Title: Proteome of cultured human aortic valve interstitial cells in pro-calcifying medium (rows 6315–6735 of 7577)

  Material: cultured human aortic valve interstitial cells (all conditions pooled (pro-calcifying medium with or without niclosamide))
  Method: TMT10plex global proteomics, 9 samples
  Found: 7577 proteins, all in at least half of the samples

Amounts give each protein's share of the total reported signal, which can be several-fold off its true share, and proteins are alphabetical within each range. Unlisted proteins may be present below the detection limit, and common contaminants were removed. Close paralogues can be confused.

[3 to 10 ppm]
DYNC2I1 (Cytoplasmic dynein 2 intermediate chain 1) [Q8WVS4]; FILIP1 (Filamin-A-interacting protein 1) [Q7Z7B0]; ITPK1 (Inositol-tetrakisphosphate 1-kinase) [Q13572]; SH2B1 (SH2B adapter protein 1) [Q9NRF2]; SLC22A3 (Solute carrier family 22 member 3) [O75751]; TAB2 (TGF-beta-activated kinase 1 and MAP3K7-binding protein 2) [Q9NYJ8]; TXNDC15 (Thioredoxin domain-containing protein 15) [Q96J42].

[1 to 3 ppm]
ACOT4 (Peroxisomal succinyl-coenzyme A thioesterase) [Q8N9L9]; ACYP1 (Acylphosphatase-1) [P07311]; ADAM23 (Disintegrin and metalloproteinase domain-containing protein 23) [O75077]; ADCK5 (Uncharacterized aarF domain-containing protein kinase 5) [Q3MIX3]; ADCY3 (Adenylate cyclase type 3) [O60266]; ADH1B/ADH1C (All-trans-retinol dehydrogenase [NAD(+)] ADH1B) [P00325]; AGAP1 (Arf-GAP with GTPase, ANK repeat and PH domain-containing protein 1) [Q9UPQ3]; AKAP10 (A-kinase anchor protein 10, mitochondrial) [O43572]; AKAP7 (A-kinase anchor protein 7 isoform gamma) [Q9P0M2]; ALG10B/ALG10 (Dol-P-Glc:Glc(2)Man(9)GlcNAc(2)-PP-Dol alpha-1,2-glucosyltransferase) [Q5I7T1]; ALG13 (UDP-N-acetylglucosamine transferase subunit ALG13) [Q9NP73]; ALG14 (UDP-N-acetylglucosamine transferase subunit ALG14) [Q96F25]; ANAPC4 (Anaphase-promoting complex subunit 4) [Q9UJX5]; ANKRD11 (Ankyrin repeat domain-containing protein 11) [Q6UB99]; ANKRD52 (Serine/threonine-protein phosphatase 6 regulatory ankyrin repeat subunit C) [Q8NB46]; AP3S2 (AP-3 complex subunit sigma-2) [P59780]; APBA2 (Amyloid-beta A4 precursor protein-binding family A member 2) [Q99767]; APC (Adenomatous polyposis coli protein) [P25054]; APOBEC3A/APOBEC3B (DNA dC->dU-editing enzyme APOBEC-3A) [P31941]; ARHGAP12 (Rho GTPase-activating protein 12) [Q8IWW6]; ARHGAP39 (Rho GTPase-activating protein 39) [Q9C0H5]; ARHGEF3 (Rho guanine nucleotide exchange factor 3) [Q9NR81]; ARL4C (ADP-ribosylation factor-like protein 4C) [P56559]; ASB6 (Ankyrin repeat and SOCS box protein 6) [Q9NWX5]; ATF2 (Cyclic AMP-dependent transcription factor ATF-2) [P15336]; ATG2A (Autophagy-related protein 2 homolog A) [Q2TAZ0].
AVL9 (Late secretory pathway protein AVL9 homolog) [Q8NBF6]; B4GALNT1 (Beta-1,4 N-acetylgalactosaminyltransferase 1) [Q00973]; B9D2 (B9 domain-containing protein 2) [Q9BPU9]; BAIAP2 (BAR/IMD domain-containing adapter protein 2) [Q9UQB8]; BBS1 (BBSome complex member BBS1) [Q8NFJ9]; BCL7A (B-cell CLL/lymphoma 7 protein family member A) [Q4VC05]; BHLHE41 (Class E basic helix-loop-helix protein 41) [Q9C0J9]; BHMT/BHMT2 (Betaine--homocysteine S-methyltransferase 1) [Q93088]; BNIP3 (BCL2/adenovirus E1B 19 kDa protein-interacting protein 3) [Q12983]; C19orf25 (UPF0449 protein C19orf25) [Q9UFG5]; C19orf47 (Uncharacterized protein C19orf47) [Q8N9M1]; C1orf122 (Uncharacterized protein C1orf122) [Q6ZSJ8]; CAMK1D (Calcium/calmodulin-dependent protein kinase type 1D) [Q8IU85]; CAMKK2 (Calcium/calmodulin-dependent protein kinase kinase 2) [Q96RR4]; CCSER2 (Serine-rich coiled-coil domain-containing protein 2) [Q9H7U1]; CDIP1 (Cell death-inducing p53-target protein 1) [Q9H305]; CDKN2C (Cyclin-dependent kinase 4 inhibitor C) [P42773]; CEBPD (CCAAT/enhancer-binding protein delta) [P49716]; CEP85 (Centrosomal protein of 85 kDa) [Q6P2H3]; CERS1 (Ceramide synthase 1) [P27544]; CHPT1 (Cholinephosphotransferase 1) [Q8WUD6]; CIAO3 (Cytosolic iron-sulfur assembly component 3) [Q9H6Q4]; CIP2A (Protein CIP2A) [Q8TCG1]; CIR1 (Corepressor interacting with RBPJ 1) [Q86X95]; CKB (Creatine kinase B-type) [P12277]; CLEC11A (C-type lectin domain family 11 member A) [Q9Y240].
CLK3 (Dual specificity protein kinase CLK3) [P49761]; CNNM2 (Metal transporter CNNM2) [Q9H8M5]; CNNM4 (Metal transporter CNNM4) [Q6P4Q7]; CNOT2 (CCR4-NOT transcription complex subunit 2) [Q9NZN8]; CNTROB (Centrobin) [Q8N137]; CPEB4 (Cytoplasmic polyadenylation element-binding protein 4) [Q17RY0]; CSGALNACT1 (Chondroitin sulfate N-acetylgalactosaminyltransferase 1) [Q8TDX6]; CSMD2 (CUB and sushi domain-containing protein 2) [Q7Z408]; CTU2 (Cytoplasmic tRNA 2-thiolation protein 2) [Q2VPK5]; CUSTOS (Protein CUSTOS) [Q96C57]; CYB5R2 (NADH-cytochrome b5 reductase 2) [Q6BCY4]; DAXX (Death domain-associated protein 6) [Q9UER7]; DCBLD1 (Discoidin, CUB and LCCL domain-containing protein 1) [Q8N8Z6]; DCP1A (mRNA-decapping enzyme 1A) [Q9NPI6]; DENND4A (C-myc promoter-binding protein) [Q7Z401]; DERL2 (Derlin-2) [Q9GZP9]; DGAT1 (Diacylglycerol O-acyltransferase 1) [O75907]; DGKQ (Diacylglycerol kinase theta) [P52824]; DISP1 (Protein dispatched homolog 1) [Q96F81]; DIXDC1 (Dixin) [Q155Q3]; DOLK (Dolichol kinase) [Q9UPQ8]; DRAP1 (Dr1-associated corepressor) [Q14919]; DSTYK (Dual serine/threonine and tyrosine protein kinase) [Q6XUX3]; DUSP12 (Dual specificity protein phosphatase 12) [Q9UNI6]; DUSP23 (Dual specificity protein phosphatase 23) [Q9BVJ7]; DYRK1B (Dual specificity tyrosine-phosphorylation-regulated kinase 1B) [Q9Y463].
E2F3/E2F2 (Transcription factor E2F3) [O00716]; EDEM1 (ER degradation-enhancing alpha-mannosidase-like protein 1) [Q92611]; EEPD1 (Endonuclease/exonuclease/phosphatase family domain-containing protein 1) [Q7L9B9]; EIF1AD (Probable RNA-binding protein EIF1AD) [Q8N9N8]; ELL (RNA polymerase II elongation factor ELL) [P55199]; ELP2 (Elongator complex protein 2) [Q6IA86]; EPC1 (Enhancer of polycomb homolog 1) [Q9H2F5]; EPHB3 (Ephrin type-B receptor 3) [P54753]; ETFRF1 (Electron transfer flavoprotein regulatory factor 1) [Q6IPR1]; EVC (EvC complex member EVC) [P57679]; F2R (Proteinase-activated receptor 1) [P25116]; F8A1 (40-kDa huntingtin-associated protein) [P23610]; FAM168A (Protein FAM168A) [Q92567]; FAM169A (Soluble lamin-associated protein of 75 kDa) [Q9Y6X4]; FAM76B (Protein FAM76B) [Q5HYJ3]; FANCI (Fanconi anemia group I protein) [Q9NVI1]; FASTKD1 (FAST kinase domain-containing protein 1, mitochondrial) [Q53R41]; FBLN7 (Fibulin-7) [Q53RD9]; FBXL15 (F-box/LRR-repeat protein 15) [Q9H469]; FBXL4 (F-box/LRR-repeat protein 4) [Q9UKA2]; FBXL8 (F-box/LRR-repeat protein 8) [Q96CD0]; FBXO6 (F-box only protein 6) [Q9NRD1]; FBXW9 (F-box/WD repeat-containing protein 9) [Q5XUX1]; FERMT1 (Fermitin family homolog 1) [Q9BQL6]; FGGY (FGGY carbohydrate kinase domain-containing protein) [Q96C11]; FLYWCH1 (FLYWCH-type zinc finger-containing protein 1) [Q4VC44].
FNBP4 (Formin-binding protein 4) [Q8N3X1]; FOXRED2 (FAD-dependent oxidoreductase domain-containing protein 2) [Q8IWF2]; FRAS1 (Extracellular matrix organizing protein FRAS1) [Q86XX4]; FRY (Protein furry homolog) [Q5TBA9]; GAB2 (GRB2-associated-binding protein 2) [Q9UQC2]; GALM (Galactose mutarotase) [Q96C23]; GAP43 (Neuromodulin) [P17677]; GAS2L1 (GAS2-like protein 1) [Q99501]; GATA4 (Transcription factor GATA-4) [P43694]; GBP4 (Guanylate-binding protein 4) [Q96PP9]; GCFC2 (Intron Large complex component GCFC2) [P16383]; GFOD1 (Glucose-fructose oxidoreductase domain-containing protein 1) [Q9NXC2]; GID4 (Glucose-induced degradation protein 4 homolog) [Q8IVV7]; GINM1 (Glycoprotein integral membrane protein 1) [Q9NU53]; GNPNAT1 (Glucosamine 6-phosphate N-acetyltransferase) [Q96EK6]; GPALPP1 (GPALPP motifs-containing protein 1) [Q8IXQ4]; GPR155 (Lysosomal cholesterol signaling protein) [Q7Z3F1]; GPR176 (G-protein coupled receptor 176) [Q14439]; GPRC5C (G-protein coupled receptor family C group 5 member C) [Q9NQ84]; GRK2 (Beta-adrenergic receptor kinase 1) [P25098]; GRK5 (G protein-coupled receptor kinase 5) [P34947]; GVINP1 (Interferon-induced very large GTPase 1) [Q7Z2Y8]; GZF1 (GDNF-inducible zinc finger protein 1) [Q9H116]; HAUS7 (HAUS augmin-like complex subunit 7) [Q99871]; HELZ (Probable helicase with zinc finger domain) [P42694]; HERC5 (E3 ISG15--protein ligase HERC5) [Q9UII4].
HERC6 (Probable E3 ubiquitin-protein ligase HERC6) [Q8IVU3]; HIVEP2 (Transcription factor HIVEP2) [P31629]; HMG20B (SWI/SNF-related matrix-associated actin-dependent regulator of chromatin subfamily E member 1-related) [Q9P0W2]; HMGCR (3-hydroxy-3-methylglutaryl-coenzyme A reductase) [P04035]; HPF1 (Histone PARylation factor 1) [Q9NWY4]; HYI (Putative hydroxypyruvate isomerase) [Q5T013]; HYPK (Huntingtin-interacting protein K) [Q9NX55]; IDS (Iduronate 2-sulfatase) [P22304]; IFI44L (Interferon-induced protein 44-like) [Q53G44]; IFT43 (Intraflagellar transport protein 43 homolog) [Q96FT9]; ING4 (Inhibitor of growth protein 4) [Q9UNL4]; INTS2 (Integrator complex subunit 2) [Q9H0H0]; IRF6 (Interferon regulatory factor 6) [O14896]; ITGA4 (Integrin alpha-4) [P13612]; JAK2 (Tyrosine-protein kinase JAK2) [O60674]; JMJD1C (Probable JmjC domain-containing histone demethylation protein 2C) [Q15652]; JMJD6 (Bifunctional arginine demethylase and lysyl-hydroxylase JMJD6) [Q6NYC1]; KCNAB2 (Voltage-gated potassium channel subunit beta-2) [Q13303]; KDM2B (Lysine-specific demethylase 2B) [Q8NHM5]; KHDC4 (KH homology domain-containing protein 4) [Q7Z7F0]; KIAA0930 (Uncharacterized protein KIAA0930) [Q6ICG6]; KIF23 (Kinesin-like protein KIF23) [Q02241]; KIF26B (Kinesin-like protein KIF26B) [Q2KJY2]; KIFC1 (Kinesin-like protein KIFC1) [Q9BW19]; KLHDC4 (Kelch domain-containing protein 4) [Q8TBB5]; KLHL12 (Kelch-like protein 12) [Q53G59].
KLHL15 (Kelch-like protein 15) [Q96M94]; KSR1 (Kinase suppressor of Ras 1) [Q8IVT5]; L3MBTL3 (Lethal(3)malignant brain tumor-like protein 3) [Q96JM7]; LANCL2 (LanC-like protein 2) [Q9NS86]; LAYN (Layilin) [Q6UX15]; LEPROTL1 (Leptin receptor overlapping transcript-like 1) [O95214]; LETM2 (LETM1 domain-containing protein LETM2, mitochondrial) [Q2VYF4]; LGALSL (Galectin-related protein) [Q3ZCW2]; LIAS (Lipoyl synthase, mitochondrial) [O43766]; LIAT1 (Protein LIAT1) [Q6ZQX7]; LIMK1 (LIM domain kinase 1) [P53667]; LMBRD1 (Lysosomal cobalamin transport escort protein LMBD1) [Q9NUN5]; LMTK2 (Serine/threonine-protein kinase LMTK2) [Q8IWU2]; LRIF1 (Ligand-dependent nuclear receptor-interacting factor 1) [Q5T3J3]; LRP5 (Low-density lipoprotein receptor-related protein 5) [O75197]; LSAMP (Limbic system-associated membrane protein) [Q13449]; LSM8 (U6 snRNA-associated Sm-like protein LSm8) [O95777]; LYSMD4 (LysM and putative peptidoglycan-binding domain-containing protein 4) [Q5XG99]; MAGI2 (Membrane-associated guanylate kinase, WW and PDZ domain-containing protein 2) [Q86UL8]; MARF1 (Meiosis regulator and mRNA stability factor 1) [Q9Y4F3]; MBIP (MAP3K12-binding inhibitory protein 1) [Q9NS73]; MCMBP (Mini-chromosome maintenance complex-binding protein) [Q9BTE3]; MECOM (Histone-lysine N-methyltransferase MECOM) [Q03112]; MED13 (Mediator of RNA polymerase II transcription subunit 13) [Q9UHV7]; MED22 (Mediator of RNA polymerase II transcription subunit 22) [Q15528]; MED26 (Mediator of RNA polymerase II transcription subunit 26) [O95402].
METTL14 (N(6)-adenosine-methyltransferase non-catalytic subunit METTL14) [Q9HCE5]; MFSD12 (Major facilitator superfamily domain-containing protein 12) [Q6NUT3]; MFSD8 (Major facilitator superfamily domain-containing protein 8) [Q8NHS3]; MGMT (Methylated-DNA--protein-cysteine methyltransferase) [P16455]; Mgu (Uroporphyrinogen-III synthase) [P10746]; MICA (MHC class I polypeptide-related sequence A) [Q29983]; MIGA1 (Mitoguardin 1) [Q8NAN2]; MIGA2 (Mitoguardin 2) [Q7L4E1]; MINDY2 (Ubiquitin carboxyl-terminal hydrolase MINDY-2) [Q8NBR6]; MITD1 (MIT domain-containing protein 1) [Q8WV92]; MLKL (Mixed lineage kinase domain-like protein) [Q8NB16]; MLST8 (Target of rapamycin complex subunit LST8) [Q9BVC4]; MPG (DNA-3-methyladenine glycosylase) [P29372]; MRTFA (Myocardin-related transcription factor A) [Q969V6]; MTARC1 (Mitochondrial amidoxime-reducing component 1) [Q5VT66]; MTERF4 (Transcription termination factor 4, mitochondrial) [Q7Z6M4]; MTFR1 (Mitochondrial fission regulator 1) [Q15390]; MTHFR (Methylenetetrahydrofolate reductase (NADPH)) [P42898]; MYH3/MYH7 (Myosin-3) [P11055]; MZT2A/MZT2B (Mitotic-spindle organizing protein 2A) [Q6P582]; NACC1 (Nucleus accumbens-associated protein 1) [Q96RE7]; NADK (NAD kinase) [O95544]; NAPRT (Nicotinate phosphoribosyltransferase) [Q6XQN6]; NCAM2 (Neural cell adhesion molecule 2) [O15394]; NDFIP2 (NEDD4 family-interacting protein 2) [Q9NV92]; NDUFAF6 (NADH dehydrogenase (ubiquinone) complex I, assembly factor 6) [Q330K2].
NFATC1 (Nuclear factor of activated T-cells, cytoplasmic 1) [O95644]; NFATC3 (Nuclear factor of activated T-cells, cytoplasmic 3) [Q12968]; NFE2L1 (Endoplasmic reticulum membrane sensor NFE2L1) [Q14494]; NFKBIA (NF-kappa-B inhibitor alpha) [P25963]; NGRN (Neugrin) [Q9NPE2]; NME7 (Nucleoside diphosphate kinase homolog 7) [Q9Y5B8]; NPRL2 (GATOR1 complex protein NPRL2) [Q8WTW4]; NPRL3 (GATOR1 complex protein NPRL3) [Q12980]; NPTXR (Neuronal pentraxin receptor) [O95502]; NRDE2 (Nuclear exosome regulator NRDE2) [Q9H7Z3]; NSUN5 (28S rRNA (cytosine-C(5))-methyltransferase) [Q96P11]; NUBP2 (Cytosolic Fe-S cluster assembly factor NUBP2) [Q9Y5Y2]; NUDT18 (8-oxo-dGDP phosphatase NUDT18) [Q6ZVK8]; NUP210 (Nuclear pore membrane glycoprotein 210) [Q8TEM1]; NXT1 (NTF2-related export protein 1) [Q9UKK6]; PAN3 (PAN2-PAN3 deadenylation complex subunit PAN3) [Q58A45]; PANK2 (Pantothenate kinase 2, mitochondrial) [Q9BZ23]; PARG (Poly(ADP-ribose) glycohydrolase) [Q86W56]; PCDH18 (Protocadherin-18) [Q9HCL0]; PCDHGA4 (Protocadherin gamma-A4) [Q9Y5G9]; PCYT1B (Choline-phosphate cytidylyltransferase B) [Q9Y5K3]; PDCD7 (Programmed cell death protein 7) [Q8N8D1]; PDXP (Chronophin) [Q96GD0]; PEAR1 (Platelet endothelial aggregation receptor 1) [Q5VY43]; PEX11A (Peroxisomal membrane protein 11A) [O75192]; PGAP4 (GPI-N-acetylgalactosamine transferase PGAP4) [Q9BRR3].
PHACTR4 (Phosphatase and actin regulator 4) [Q8IZ21]; PHF20L1 (PHD finger protein 20-like protein 1) [A8MW92]; PHF23 (PHD finger protein 23) [Q9BUL5]; PI4KB (Phosphatidylinositol 4-kinase beta) [Q9UBF8]; PID1 (PTB-containing, cubilin and LRP1-interacting protein) [Q7Z2X4]; PIGH (Phosphatidylinositol N-acetylglucosaminyltransferase subunit H) [Q14442]; PITPNM2 (Membrane-associated phosphatidylinositol transfer protein 2) [Q9BZ72]; PJA2 (E3 ubiquitin-protein ligase Praja-2) [O43164]; PKP1 (Plakophilin-1) [Q13835]; PLCB4 (1-phosphatidylinositol 4,5-bisphosphate phosphodiesterase beta-4) [Q15147]; PLEKHF2 (Pleckstrin homology domain-containing family F member 2) [Q9H8W4]; PLEKHH3 (Pleckstrin homology domain-containing family H member 3) [Q7Z736]; PLEKHM1 (Pleckstrin homology domain-containing family M member 1) [Q9Y4G2]; PLEKHO1 (Pleckstrin homology domain-containing family O member 1) [Q53GL0]; PLXNA2 (Plexin-A2) [O75051]; POGK (Pogo transposable element with KRAB domain) [Q9P215]; POLA1 (DNA polymerase alpha catalytic subunit) [P09884]; POLG2 (DNA polymerase subunit gamma-2) [Q9UHN1]; POLR1F (DNA-directed RNA polymerase I subunit RPA43) [Q3B726]; POLR1G (DNA-directed RNA polymerase I subunit RPA34) [O15446]; PPM1L (Protein phosphatase 1L) [Q5SGD2]; PPP1R11 (E3 ubiquitin-protein ligase PPP1R11) [O60927]; PPP1R3D (Protein phosphatase 1 regulatory subunit 3D) [O95685]; PPP2R2D (Serine/threonine-protein phosphatase 2A 55 kDa regulatory subunit B delta isoform) [Q66LE6]; PPP2R5A (Serine/threonine-protein phosphatase 2A 56 kDa regulatory subunit alpha isoform) [Q15172]; PRC1 (Protein regulator of cytokinesis 1) [O43663].
PRELID3B (PRELI domain containing protein 3B) [Q9Y3B1]; PRKAR1B (cAMP-dependent protein kinase type I-beta regulatory subunit) [P31321]; PRKG2 (cGMP-dependent protein kinase 2) [Q13237]; PRMT6 (Protein arginine N-methyltransferase 6) [Q96LA8]; PRMT7 (Protein arginine N-methyltransferase 7) [Q9NVM4]; PROS1 (Vitamin K-dependent protein S) [P07225]; PRPF40B (Pre-mRNA-processing factor 40 homolog B) [Q6NWY9]; PRTFDC1 (Phosphoribosyltransferase domain-containing protein 1) [Q9NRG1]; PTEN (Phosphatidylinositol 3,4,5-trisphosphate 3-phosphatase and dual-specificity protein phosphatase PTEN) [P60484]; PTPRB/PTPRO (Receptor-type tyrosine-protein phosphatase beta) [P23467]; RAB36 (Ras-related protein Rab-36) [O95755]; RAB3B (Ras-related protein Rab-3B) [P20337]; RAD17 (Cell cycle checkpoint protein RAD17) [O75943]; RAPGEF1 (Rap guanine nucleotide exchange factor 1) [Q13905]; RAPGEF6 (Rap guanine nucleotide exchange factor 6) [Q8TEU7]; RASSF8 (Ras association domain-containing protein 8) [Q8NHQ8]; RBBP4 (Histone-binding protein RBBP4) [Q09028]; RBL2 (Retinoblastoma-like protein 2) [Q08999]; RCE1 (CAAX prenyl protease 2) [Q9Y256]; RDH5 (Retinol dehydrogenase 5) [Q92781]; REEP2 (Receptor expression-enhancing protein 2) [Q9BRK0]; REPIN1 (DNA-binding protein REPIN1) [Q9BWE0]; RGP1 (RAB6A-GEF complex partner protein 2) [Q92546]; RGS12 (Regulator of G-protein signaling 12) [O14924]; RHOBTB3 (Rho-related BTB domain-containing protein 3) [O94955]; RIC1 (Guanine nucleotide exchange factor subunit RIC1) [Q4ADV7].
RIOK1 (Serine/threonine-protein kinase RIO1) [Q9BRS2]; RIOK2 (Serine/threonine-protein kinase RIO2) [Q9BVS4]; RIOX2 (Ribosomal oxygenase 2) [Q8IUF8]; RNF181 (E3 ubiquitin-protein ligase RNF181) [Q9P0P0]; RNF24 (RING finger protein 24) [Q9Y225]; RPA3 (Replication protein A 14 kDa subunit) [P35244]; RPAP2 (Putative RNA polymerase II subunit B1 CTD phosphatase RPAP2) [Q8IXW5]; RPS6KA4 (Ribosomal protein S6 kinase alpha-4) [O75676]; RSAD2 (S-adenosylmethionine-dependent nucleotide dehydratase RSAD2) [Q8WXG1]; RSBN1L (Lysine-specific demethylase RSBN1L) [Q6PCB5]; RWDD4 (RWD domain-containing protein 4) [Q6NW29]; S100A8 (Protein S100-A8) [P05109]; SAMD1 (Sterile alpha motif domain-containing protein 1) [Q6SPF0]; SCAP (Sterol regulatory element-binding protein cleavage-activating protein) [Q12770]; SCG2 (Secretogranin-2) [P13521]; SEC61G (Protein transport protein Sec61 subunit gamma) [P60059]; SEL1L3 (Protein sel-1 homolog 3) [Q68CR1]; SERPINA3 (Alpha-1-antichymotrypsin) [P01011]; SERPINF1 (Pigment epithelium-derived factor) [P36955]; SETD1B (Histone-lysine N-methyltransferase SETD1B) [Q9UPS6]; SGCE (Epsilon-sarcoglycan) [O43556]; SHISA4 (Protein shisa-4) [Q96DD7]; SHKBP1 (SH3KBP1-binding protein 1) [Q8TBC3]; SIK2 (Serine/threonine-protein kinase SIK2) [Q9H0K1]; SIK3 (Serine/threonine-protein kinase SIK3) [Q9Y2K2]; SKI (Ski oncogene) [P12755].
SLC22A5 (Organic cation/carnitine transporter 2) [O76082]; SLC25A21 (Mitochondrial 2-oxodicarboxylate carrier) [Q9BQT8]; SLC25A28 (Mitoferrin-2) [Q96A46]; SLC37A4 (Glucose-6-phosphate exchanger SLC37A4) [O43826]; SLC38A1 (Sodium-coupled neutral amino acid symporter 1) [Q9H2H9]; SLC47A1 (Multidrug and toxin extrusion protein 1) [Q96FL8]; SLFN11 (Schlafen family member 11) [Q7Z7L1]; SLX9 (Ribosome biogenesis protein SLX9 homolog) [Q9NSI2]; SMIM26 (Small integral membrane protein 26) [A0A096LP01]; SMN1 (Survival motor neuron protein) [Q16637]; SNX16 (Sorting nexin-16) [P57768]; SORBS1 (Sorbin and SH3 domain-containing protein 1) [Q9BX66]; SORCS2 (VPS10 domain-containing receptor SorCS2) [Q96PQ0]; SOS2 (Son of sevenless homolog 2) [Q07890]; SOX9 (Transcription factor SOX-9) [P48436]; SPATA2L (Spermatogenesis-associated protein 2-like protein) [Q8IUW3]; SPICE1 (Spindle and centriole-associated protein 1) [Q8N0Z3]; SPIN1 (Spindlin-1) [Q9Y657]; SPPL2B (Signal peptide peptidase-like 2B) [Q8TCT7]; ST3GAL4 (CMP-N-acetylneuraminate-beta-galactosamide-alpha-2,3-sialyltransferase 4) [Q11206]; ST3GAL5 (Lactosylceramide alpha-2,3-sialyltransferase) [Q9UNP4]; STAMBPL1 (AMSH-like protease) [Q96FJ0]; STARD3 (StAR-related lipid transfer protein 3) [Q14849]; STEEP1 (STING ER exit protein) [Q9H5V9]; TAF5 (Transcription initiation factor TFIID subunit 5) [Q15542]; TAFAZZIN (Tafazzin) [Q16635].
TAGLN3 (Transgelin-3) [Q9UI15]; TANGO6 (Transport and Golgi organization protein 6 homolog) [Q9C0B7]; TBC1D12 (TBC1 domain family member 12) [O60347]; TCAIM (T-cell activation inhibitor, mitochondrial) [Q8N3R3]; TCHH (Trichohyalin) [Q07283]; TCP11L1 (T-complex protein 11-like protein 1) [Q9NUJ3]; TDO2 (Tryptophan 2,3-dioxygenase) [P48775]; TDP2 (Tyrosyl-DNA phosphodiesterase 2) [O95551]; TECPR1 (Tectonin beta-propeller repeat-containing protein 1) [Q7Z6L1]; TGS1 (Trimethylguanosine synthase) [Q96RS0]; THBS4 (Thrombospondin-4) [P35443]; THG1L (Probable tRNA(His) guanylyltransferase) [Q9NWX6]; TLK2 (Serine/threonine-protein kinase tousled-like 2) [Q86UE8]; TMA16 (Translation machinery-associated protein 16) [Q96EY4]; TMEM115 (Transmembrane protein 115) [Q12893]; TMEM120B (Transmembrane protein 120B) [A0PK00]; TMEM184C (Transmembrane protein 184C) [Q9NVA4]; TMEM256 (Transmembrane protein 256) [Q8N2U0]; TMEM50B (Transmembrane protein 50B) [P56557]; TMTC4 (Protein O-mannosyl-transferase TMTC4) [Q5T4D3]; TNIP2 (TNFAIP3-interacting protein 2) [Q8NFZ5]; TOGARAM1 (TOG array regulator of axonemal microtubules protein 1) [Q9Y4F4]; TPCN2 (Two pore channel protein 2) [Q8NHX9]; TRABD (TraB domain-containing protein) [Q9H4I3]; TRAF1 (TNF receptor-associated factor 1) [Q13077]; TRAF7 (E3 ubiquitin-protein ligase TRAF7) [Q6Q0C0].
TRIAP1 (TP53-regulated inhibitor of apoptosis 1) [O43715]; TRIM35 (E3 ubiquitin-protein ligase TRIM35) [Q9UPQ4]; TRIM46 (Tripartite motif-containing protein 46) [Q7Z4K8]; TRIM65 (E3 ubiquitin-protein ligase TRIM65) [Q6PJ69]; TRMT61A (tRNA (adenine(58)-N(1))-methyltransferase catalytic subunit TRMT61A) [Q96FX7]; TSPAN9 (Tetraspanin-9) [O75954]; TTC5 (Tetratricopeptide repeat protein 5) [Q8N0Z6]; TUT4 (Terminal uridylyltransferase 4) [Q5TAX3]; TWNK (Twinkle mtDNA helicase) [Q96RR1]; UBAP2 (Ubiquitin-associated protein 2) [Q5T6F2]; UBE2J2 (Ubiquitin-conjugating enzyme E2 J2) [Q8N2K1]; UBE2R2 (Ubiquitin-conjugating enzyme E2 R2) [Q712K3]; UBP1 (Upstream-binding protein 1) [Q9NZI7]; UBR7 (Putative E3 ubiquitin-protein ligase UBR7) [Q8N806]; ULK3 (Serine/threonine-protein kinase ULK3) [Q6PHR2]; UPF3A (Regulator of nonsense transcripts 3A) [Q9H1J1]; UPRT (Uracil phosphoribosyltransferase homolog) [Q96BW1]; URGCP (Up-regulator of cell proliferation) [Q8TCY9]; USP11 (Ubiquitin carboxyl-terminal hydrolase 11) [P51784]; USP22 (Ubiquitin carboxyl-terminal hydrolase 22) [Q9UPT9]; USP35 (Ubiquitin carboxyl-terminal hydrolase 35) [Q9P2H5]; USP38 (Ubiquitin carboxyl-terminal hydrolase 38) [Q8NB14]; UST (Uronyl 2-sulfotransferase) [Q9Y2C2]; VEPH1 (Ventricular zone-expressed PH domain-containing protein homolog 1) [Q14D04]; VPS13B (Intermembrane lipid transfer protein VPS13B) [Q7Z7G8]; WASF1 (Actin-binding protein WASF1) [Q92558].
WBP4 (WW domain-binding protein 4) [O75554]; WDR41 (WD repeat-containing protein 41) [Q9HAD4]; WWOX (WW domain-containing oxidoreductase) [Q9NZC7]; XAF1 (XIAP-associated factor 1) [Q6GPH4]; XIAP (E3 ubiquitin-protein ligase XIAP) [P98170]; XPO4 (Exportin-4) [Q9C0E2]; XPO6 (Exportin-6) [Q96QU8]; YOD1 (Ubiquitin thioesterase OTU1) [Q5VVQ6]; YPEL5 (Protein yippee-like 5) [P62699]; ZBTB1 (Zinc finger and BTB domain-containing protein 1) [Q9Y2K1]; ZBTB11 (Zinc finger and BTB domain-containing protein 11) [O95625]; ZBTB14 (Zinc finger and BTB domain-containing protein 14) [O43829]; ZFAND2B (AN1-type zinc finger protein 2B) [Q8WV99]; ZFX/ZFY (Zinc finger X-chromosomal protein) [P17010]; ZHX1 (Zinc fingers and homeoboxes protein 1) [Q9UKY1]; ZHX3 (Zinc fingers and homeoboxes protein 3) [Q9H4I2]; ZMYND11 (Zinc finger MYND domain-containing protein 11) [Q15326]; ZNF106 (Zinc finger protein 106) [Q9H2Y7]; ZNF280D (Zinc finger protein 280D) [Q6N043]; ZNF574 (Zinc finger protein 574) [Q6ZN55]; ZNF609 (Zinc finger protein 609) [O15014]; ZNF787 (Zinc finger protein 787) [Q6DD87]; ZNF827 (Zinc finger protein 827) [Q17R98]; ZNF830 (Zinc finger protein 830) [Q96NB3].